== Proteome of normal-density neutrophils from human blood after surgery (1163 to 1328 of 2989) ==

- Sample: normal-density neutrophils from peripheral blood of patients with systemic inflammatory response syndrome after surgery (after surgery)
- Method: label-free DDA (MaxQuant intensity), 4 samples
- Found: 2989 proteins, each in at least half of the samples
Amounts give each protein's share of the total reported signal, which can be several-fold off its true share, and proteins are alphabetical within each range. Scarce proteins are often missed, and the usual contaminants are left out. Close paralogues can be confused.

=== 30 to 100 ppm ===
- ABCF1
- ACAA2
- ADA2
- ADPGK
- AGFG1
- AGTRAP
- ALDH9A1
- AP1S2
- AP3D1
- API5
- ATP5MF
- ATP6V1H
- ATRIP
- BABAM2
- BCL2L15
- BLVRB
- BMX
- BRCC3
- CARD16
- CARS1
- CCDC22
- CD55
- CEACAM6
- CHMP1B
- CHMP4B
- CHTOP
- CLTA
- COPS4
- COPZ1
- COX5A
- CPT2
- CSNK2A1/CSNK2A3
- CSNK2B
- CTSH
- DCUN1D1
- DDX19B/DDX19A
- DERA
- DNAJC3
- DOCK5
- DSP
- DTYMK
- EDF1
- EIF3I
- EIF3K
- EIF4H
- EIF5
- ELOC
- EPS15L1
- ERLIN1
- ERLIN2
- EVI2B
- FAM107B
- FBP1
- FPR2
- GCN1
- GLO1
- GLTP
- GMPPA
- GOLGA7
- GPX1
- HDDC2
- HDHD2
- HLA-B
- HSPA4L
- HSPE1
- HTATIP2
- IARS2
- IMMT
- KIAA0513
- KRAS
- LAMTOR1
- LAMTOR2
- LAMTOR3
- LANCL1
- LILRA3
- LSM2
- LSM3
- LSM7
- MAGOH/MAGOHB
- MAT2A
- MCM3
- MFSD10
- MMP25
- MPST
- NCSTN
- NHLRC2
- NRBP1
- NSFL1C
- NUCB2
- NUTF2
- OGFR
- PABPN1/BCL2L2
- PACS1
- PAXX
- PCDH15
- PDHB
- PECAM1
- PITPNB
- PLPBP
- PPIP5K2
- PRKAA1
- PRPF40A
- PSMC3
- PSMD9
- PSTPIP1
- PTPN1
- RAB24
- RAB33B
- RAB5B
- RAD50
- RANBP2
- RASGRP4
- RFLNB
- RO60
- RPL28
- RPL3
- RPS26/RPS26P11
- RPS28
- RRBP1
- RUVBL1
- SARNP
- SCAMP2
- SDHB
- SEC23A
- SEC24C
- SEC63
- SF3B2
- SH3GLB1
- SIPA1
- SMARCA5
- SNRPF
- SNX27
- SNX6
- SPI1
- SPN
- SRPRB
- SRSF6
- SRSF9
- SSR4
- STAT6
- STEAP4
- STING1
- STT3A
- STX3
- SUB1
- SUCLG2
- TAF15
- TBCD
- TICAM2/TMED7
- TMEM214
- TMEM43
- TOR1A
- TRA2B
- UBA2
- UBA7
- UBQLN1
- UQCRC1
- VBP1
- VNN1
- VPS11
- VPS16
- VPS26B
- VPS28
- WASHC4
- XPOT
- YBX1